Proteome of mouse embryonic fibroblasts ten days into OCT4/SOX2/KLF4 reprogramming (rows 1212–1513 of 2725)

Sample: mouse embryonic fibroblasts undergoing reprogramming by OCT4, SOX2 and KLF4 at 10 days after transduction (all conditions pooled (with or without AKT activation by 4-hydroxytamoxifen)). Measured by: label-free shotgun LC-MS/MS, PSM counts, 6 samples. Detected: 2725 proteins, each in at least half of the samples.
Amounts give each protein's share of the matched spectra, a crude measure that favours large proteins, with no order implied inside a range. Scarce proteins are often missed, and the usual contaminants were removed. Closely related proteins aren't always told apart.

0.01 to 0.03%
- Putative protein-lysine deacylase ABHD14B (Abhd14b)
- Abl interactor 1 (Abi1)
- Medium-chain specific acyl-CoA dehydrogenase, mitochondrial (Acadm)
- Golgi resident protein GCP60 (Acbd3)
- Acyl-coenzyme A thioesterase 1 (Acot1)
- Acyl-coenzyme A thioesterase 2, mitochondrial (Acot2)
- Low molecular weight phosphotyrosine protein phosphatase (Acp1)
- Long-chain-fatty-acid--CoA ligase 4 (Acsl4)
- AH receptor-interacting protein (Aip)
- Aldose reductase-related protein 2 (Akr1b8)
- Aldehyde dehydrogenase 1A1 (Aldh1a1)
- 4-trimethylaminobutyraldehyde dehydrogenase (Aldh9a1)
- Alpha-1,3/1,6-mannosyltransferase ALG2 (Alg2)
- THO complex subunit 4 (Alyref)
- AP-2 complex subunit sigma (Ap2s1)
- AP-3 complex subunit mu-1 (Ap3m1)
- Rho GDP-dissociation inhibitor 2 (Arhgdib)
- PRA1 family protein 3 (Arl6ip5)
- Actin-related protein 2/3 complex subunit 3 (Arpc3)
- Actin-related protein 2/3 complex subunit 4 (Arpc4)
- Argininosuccinate lyase (Asl)
- ATP synthase F(0) complex subunit f, mitochondrial (Atp5mf)
- ATP synthase peripheral stalk subunit F6, mitochondrial (Atp5pf)
- Large proline-rich protein BAG6 (Bag6)
- Barrier-to-autointegration factor (Banf1)
- Bcl-2-associated transcription factor 1 (Bclaf1)
- Basigin (Bsg)
- Calcium/calmodulin-dependent protein kinase type II subunit gamma (Camk2g)
- Cullin-associated NEDD8-dissociated protein 2 (Cand2)
- Calcium-regulated heat stable protein 1 (Carhsp1)
- Cysteine--tRNA ligase, cytoplasmic (Cars1)
- Caveolin-1 (Cav1)
- Coiled-coil domain-containing protein 6 (Ccdc6)
- CD81 antigen (Cd81)
- Cyclin-dependent kinase 2 (Cdk2)
- Cyclin-dependent kinase 4 (Cdk4)
- Cyclin-dependent kinase 5 (Cdk5)
- Protein CDV3 (Cdv3)
- Coiled-coil-helix-coiled-coil-helix domain-containing protein 2 (Chchd2)
- Collagen alpha-2(V) chain (Col5a2)
- Collagen alpha-2(VI) chain (Col6a2)
- COP9 signalosome complex subunit 6 (Cops6)
- COP9 signalosome complex subunit 7a (Cops7a)
- Coactosin-like protein (Cotl1)
- Cytochrome c oxidase subunit 5B, mitochondrial (Cox5b)
- Cytochrome c oxidase subunit 7A2, mitochondrial (Cox7a2)
- Cleavage and polyadenylation specificity factor subunit 6 (Cpsf6)
- Protein disulfide isomerase Creld2 (Creld2)
- Cartilage-associated protein (Crtap)
- Cysteine sulfinic acid decarboxylase (Csad)
- Casein kinase II subunit alpha (Csnk2a1)
- Casein kinase II subunit beta (Csnk2b)
- Cystatin-B (Cstb)
- Dipeptidyl peptidase 1 (Ctsc)
- Cullin-4A (Cul4a)
- NADH-cytochrome b5 reductase 1 (Cyb5r1)
- Cytochrome b-245 chaperone 1 (Cybc1)
- Cytochrome c, somatic (Cycs)
- Cytochrome P450 20A1 (Cyp20a1)
- DAZ-associated protein 1 (Dazap1)
- Dephospho-CoA kinase domain-containing protein (Dcakd)
- ATP-dependent RNA helicase DDX19A (Ddx19a)
- Protein DEK (Dek)
- H/ACA ribonucleoprotein complex subunit DKC1 (Dkc1)
- Dystrophin (Dmd)
- DnaJ homolog subfamily B member 1 (Dnajb1)
- DnaJ homolog subfamily B member 11 (Dnajb11)
- DnaJ homolog subfamily C member 10 (Dnajc10)
- Aspartyl aminopeptidase (Dnpep)
- Dedicator of cytokinesis protein 5 (Dock5)
- Dolichol-phosphate mannosyltransferase subunit 1 (Dpm1)
- Dipeptidyl peptidase 2 (Dpp7)
- Protein dpy-30 homolog (Dpy30)
- Developmentally-regulated GTP-binding protein 2 (Drg2)
- Early endosome antigen 1 (Eea1)
- Eukaryotic translation initiation factor 1 (Eif1)
- Eukaryotic translation initiation factor 1A, X-chromosomal (Eif1ax)
- Eukaryotic translation initiation factor 4E (Eif4e)
- Eukaryotic translation initiation factor 6 (Eif6)
- Engulfment and cell motility protein 2 (Elmo2)
- ER membrane protein complex subunit 1 (Emc1)
- Epidermal growth factor receptor substrate 15-like 1 (Eps15l1)
- RNA-binding protein EWS (Ewsr1)
- Acyl-CoA (8-3)-desaturase (Fads1)
- FAS-associated factor 2 (Faf2)
- Protein Noxp20 (Fam114a1)
- Protein FAM98B (Fam98b)
- FERM, ARHGEF and pleckstrin domain-containing protein 1 (Farp1)
- Ferrochelatase, mitochondrial (Fech)
- Four and a half LIM domains protein 3 (Fhl3)
- Mitochondrial fission 1 protein (Fis1)
- Peptidyl-prolyl cis-trans isomerase FKBP7 (Fkbp7)
- Peptidyl-prolyl cis-trans isomerase FKBP8 (Fkbp8)
- Protein flightless-1 homolog (Flii)
- Flotillin-1 (Flot1)
- Formin-like protein 2 (Fmnl2)
- Follistatin-related protein 1 (Fstl1)
- UDP-glucose 4-epimerase (Gale)
- Lysosomal acid glucosylceramidase (Gba1)
- Guanylate-binding protein 3 (Gbp3)
- Glutamate--cysteine ligase regulatory subunit (Gclm)
- ATPase GET3 (Get3)
- Glutamine--fructose-6-phosphate aminotransferase [isomerizing] 2 (Gfpt2)
- Guanine nucleotide-binding protein G(I)/G(S)/G(O) subunit gamma-12 (Gng12)
- Glucosamine-6-phosphate deaminase 1 (Gnpda1)
- Glucosamine-6-phosphate deaminase 2 (Gnpda2)
- Glucosamine 6-phosphate N-acetyltransferase (Gnpnat1)
- Phospholipid hydroperoxide glutathione peroxidase GPX4 (Gpx4)
- Growth factor receptor-bound protein 10 (Grb10)
- GrpE protein homolog 1, mitochondrial (Grpel1)
- Gasdermin-D (Gsdmd)
- Glycogen synthase kinase-3 beta (Gsk3b)
- Glutathione S-transferase A3 (Gsta3)
- Glutathione S-transferase theta-3 (Gstt3)
- Host cell factor 1 (Hcfc1)
- Hepatocyte growth factor-regulated tyrosine kinase substrate (Hgs)
- High mobility group protein HMGI-C (Hmga2)
- Hydroxymethylglutaryl-CoA lyase, mitochondrial (Hmgcl)
- Hippocalcin-like protein 1 (Hpcal1)
- Heat shock 70 kDa protein 4L (Hspa4l)
- Interferon-activable protein 204 (Ifi204)
- Interferon-activable protein 211 (Ifi211)
- Interferon-induced transmembrane protein 2 (Ifitm2)
- Inhibitor of nuclear factor kappa-B kinase-interacting protein (Ikbip)
- Importin-4 (Ipo4)
- Interleukin-1 receptor-associated kinase 3 (Irak3)
- Immunity-related GTPase family M protein 1 (Irgm1)
- Isochorismatase domain-containing protein 2A (Isoc2a)
- Integrin beta-5 (Itgb5)
- Inosine triphosphate pyrophosphatase (Itpa)
- KN motif and ankyrin repeat domain-containing protein 4 (Kank4)
- Importin subunit alpha-4 (Kpna3)
- Importin subunit alpha-7 (Kpna6)
- Laminin subunit gamma-1 (Lamc1)
- Ragulator complex protein LAMTOR1 (Lamtor1)
- Mitochondrial proton/calcium exchanger protein (Letm1)
- LIM and senescent cell antigen-like-containing domain protein 1 (Lims1)
- Latexin (Lxn)
- Lymphocyte antigen 6C1 (Ly6c1)
- Protein LZIC (Lzic)
- Methionine adenosyltransferase 2 subunit beta (Mat2b)
- Mitochondrial antiviral-signaling protein (Mavs)
- Malignant T-cell-amplified sequence 1 (Mcts1)
- Methionine aminopeptidase 1 (Metap1)
- Glutathione S-transferase 3, mitochondrial (Mgst3)
- Calcium uptake protein 2, mitochondrial (Micu2)
- Macrophage migration inhibitory factor (Mif)
- Neprilysin (Mme)
- Protein MON2 homolog (Mon2)
- Mitochondrial pyruvate carrier 2 (Mpc2)
- Methylthioribose-1-phosphate isomerase (Mri1)
- Cytochrome c oxidase subunit 2 (Mtco2)
- Myeloid-associated differentiation marker (Myadm)
- Myeloid-derived growth factor (Mydgf)
- MYG1 exonuclease (Myg1)
- Unconventional myosin-Ib (Myo1b)
- Nuclear autoantigenic sperm protein (Nasp)
- NAD(P)H-hydrate epimerase (Naxe)
- F-box only protein 50 (Nccrp1)
- BOS complex subunit NCLN (Ncln)
- NADH dehydrogenase [ubiquinone] 1 alpha subcomplex subunit 8 (Ndufa8)
- NADH dehydrogenase [ubiquinone] 1 subunit C2 (Ndufc2)
- NADH dehydrogenase [ubiquinone] iron-sulfur protein 2, mitochondrial (Ndufs2)
- NADH dehydrogenase [ubiquinone] flavoprotein 2, mitochondrial (Ndufv2)
- Neurofilament light polypeptide (Nefl)
- Neurofilament medium polypeptide (Nefm)
- Protein NipSnap homolog 2 (Nipsnap2)
- Glycylpeptide N-tetradecanoyltransferase 1 (Nmt1)
- Neuroplastin (Nptn)
- Sterol-4-alpha-carboxylate 3-dehydrogenase, decarboxylating (Nsdhl)
- 5'(3')-deoxyribonucleotidase, cytosolic type (Nt5c)
- NudC domain-containing protein 2 (Nudcd2)
- Nuclear pore glycoprotein p62 (Nup62)
- OCIA domain-containing protein 1 (Ociad1)
- Oxysterol-binding protein 1 (Osbp)
- Serine/threonine-protein kinase OSR1 (Oxsr1)
- Phosphofurin acidic cluster sorting protein 1 (Pacs1)
- Protein kinase C and casein kinase substrate in neurons protein 2 (Pacsin2)
- Prenylcysteine oxidase 1 (Pcyox1)
- Programmed cell death protein 6 (Pdcd6)
- PDZ and LIM domain protein 7 (Pdlim7)
- Astrocytic phosphoprotein PEA-15 (Pea15)
- Profilin-2 (Pfn2)
- Glycerol-3-phosphate phosphatase (Pgp)
- Phosphatidylinositol transfer protein beta isoform (Pitpnb)
- Cytosolic phospholipase A2 (Pla2g4a)
- 1-phosphatidylinositol 4,5-bisphosphate phosphodiesterase delta-1 (Plcd1)
- Mitochondrial-processing peptidase subunit alpha (Pmpca)
- Liprin-beta-1 (Ppfibp1)
- Protein phosphatase methylesterase 1 (Ppme1)
- Protein phosphatase 1 regulatory subunit 12A (Ppp1r12a)
- PRA1 family protein 2 (Praf2)
- Lysosomal Pro-X carboxypeptidase (Prcp)
- cAMP-dependent protein kinase catalytic subunit beta (Prkacb)
- cAMP-dependent protein kinase type II-alpha regulatory subunit (Prkar2a)
- Pre-mRNA-processing factor 19 (Prpf19)
- Pre-mRNA-processing factor 40 homolog A (Prpf40a)
- Protein PRRC1 (Prrc1)
- Proteasome subunit alpha type-6 (Psma6)
- Proteasome subunit alpha type-7 (Psma7)
- Proteasome subunit beta type-2 (Psmb2)
- Proteasome subunit beta type-3 (Psmb3)
- Proteasome subunit beta type-4 (Psmb4)
- Proteasome subunit beta type-5 (Psmb5)
- 26S proteasome non-ATPase regulatory subunit 14 (Psmd14)
- Prostaglandin reductase-3 (Ptgr3)
- Prostaglandin G/H synthase 1 (Ptgs1)
- Prothymosin alpha (Ptma)
- Parathymosin (Ptms)
- Tyrosine-protein phosphatase non-receptor type 11 (Ptpn11)
- Ester hydrolase C11orf54 homolog (Q91V76)
- KH domain-containing RNA-binding protein QKI (Qki)
- Rab11 family-interacting protein 5 (Rab11fip5)
- Ras-related protein Rab-21 (Rab21)
- Ras-related protein Rab-4B (Rab4b)
- UV excision repair protein RAD23 homolog A (Rad23a)
- Ras-related protein Ral-B (Ralb)
- E3 SUMO-protein ligase RanBP2 (Ranbp2)
- Serine hydrolase RBBP9 (Rbbp9)
- RNA-binding protein 14 (Rbm14)
- Oligoribonuclease, mitochondrial (Rexo2)
- Rho-related GTP-binding protein RhoG (Rhog)
- Rho-associated protein kinase 1 (Rock1)
- Small ribosomal subunit protein uS19 (Rps15)
- Small ribosomal subunit protein eS28 (Rps28)
- Reticulon-3 (Rtn3)
- Protein S100-A13 (S100a13)
- Spliceosome associated factor 3, U4/U6 recycling protein (Sart3)
- Ribosome maturation protein SBDS (Sbds)
- Stearoyl-CoA desaturase 2 (Scd2)
- Succinate dehydrogenase cytochrome b560 subunit, mitochondrial (Sdhc)
- Signal peptidase complex catalytic subunit SEC11A (Sec11a)
- Protein transport protein Sec23B (Sec23b)
- Protein transport protein Sec61 subunit beta (Sec61b)
- Selenide, water dikinase 1 (Sephs1)
- Septin-5 (Septin5)
- Splicing factor 3A subunit 3 (Sf3a3)
- SH3 domain-binding protein 1 (Sh3bp1)
- Endophilin-A2 (Sh3gl1)
- Endophilin-B1 (Sh3glb1)
- Endophilin-B2 (Sh3glb2)
- Mitochondrial dicarboxylate carrier (Slc25a10)
- Solute carrier family 2, facilitated glucose transporter member 1 (Slc2a1)
- Choline transporter-like protein 2 (Slc44a2)
- SWI/SNF-related matrix-associated actin-dependent regulator of chromatin subfamily A member 5 (Smarca5)
- SWI/SNF complex subunit SMARCC2 (Smarcc2)
- Structural maintenance of chromosomes protein 2 (Smc2)
- Structural maintenance of chromosomes protein 3 (Smc3)
- WD40 repeat-containing protein SMU1 (Smu1)
- U1 small nuclear ribonucleoprotein A (Snrpa)
- U2 small nuclear ribonucleoprotein A' (Snrpa1)
- U2 small nuclear ribonucleoprotein B'' (Snrpb2)
- Small nuclear ribonucleoprotein Sm D1 (Snrpd1)
- Small nuclear ribonucleoprotein G (Snrpg)
- NHP2-like protein 1 (Snu13)
- C-Jun-amino-terminal kinase-interacting protein 4 (Spag9)
- SPATS2-like protein (Spats2l)
- Signal recognition particle receptor subunit beta (Srprb)
- Serine/arginine-rich splicing factor 2 (Srsf2)
- Serine/arginine-rich splicing factor 5 (Srsf5)
- Serine/arginine-rich splicing factor 9 (Srsf9)
- FACT complex subunit SSRP1 (Ssrp1)
- Signal transducer and activator of transcription 5B (Stat5b)
- Serine/threonine-protein kinase 4 (Stk4)
- Stathmin (Stmn1)
- Striatin-3 (Strn3)
- Syntaxin-12 (Stx12)
- Syntaxin-7 (Stx7)
- Syntaxin-binding protein 3 (Stxbp3)
- FACT complex subunit SPT16 (Supt16h)
- Nucleolysin TIAR (Tial1)
- Transmembrane 9 superfamily member 2 (Tm9sf2)
- Transmembrane 9 superfamily member 4 (Tm9sf4)
- Transmembrane emp24 domain-containing protein 4 (Tmed4)
- Thioredoxin-related transmembrane protein 1 (Tmx1)
- Mitochondrial import receptor subunit TOM34 (Tomm34)
- Mitochondrial import receptor subunit TOM40 homolog (Tomm40)
- DNA topoisomerase 1 (Top1)
- Tubulin polymerization-promoting protein family member 3 (Tppp3)
- Transformer-2 protein homolog beta (Tra2b)
- Tumor necrosis factor receptor type 1-associated DEATH domain protein (Tradd)
- Tripartite motif-containing protein 16 (Trim16)
- TRIO and F-actin-binding protein (Triobp)
- E3 ubiquitin-protein ligase TRIP12 (Trip12)
- Translin (Tsn)
- Thioredoxin domain-containing protein 17 (Txndc17)
- Splicing factor U2AF 35 kDa subunit (U2af1)
- UDP-N-acetylhexosamine pyrophosphorylase (Uap1)
- NEDD8-activating enzyme E1 catalytic subunit (Uba3)
- Ubiquitin-like modifier-activating enzyme 6 (Uba6)
- Ubiquitin carboxyl-terminal hydrolase isozyme L1 (Uchl1)
- Ubiquitin carboxyl-terminal hydrolase isozyme L3 (Uchl3)
- Ubiquitin carboxyl-terminal hydrolase isozyme L5 (Uchl5)
- Ubiquitin-fold modifier 1 (Ufm1)
- Vesicle-associated membrane protein-associated protein B (Vapb)
- Vasodilator-stimulated phosphoprotein (Vasp)
- Vacuolar protein sorting-associated protein 26A (Vps26a)
- Vacuolar protein sorting-associated protein 26B (Vps26b)
- Vacuolar protein sorting-associated protein 4B (Vps4b)
- tRNA (34-2'-O)-methyltransferase regulator WDR6 (Wdr6)
- Tyrosine-protein kinase Yes (Yes1)
- CAAX prenyl protease 1 homolog (Zmpste24)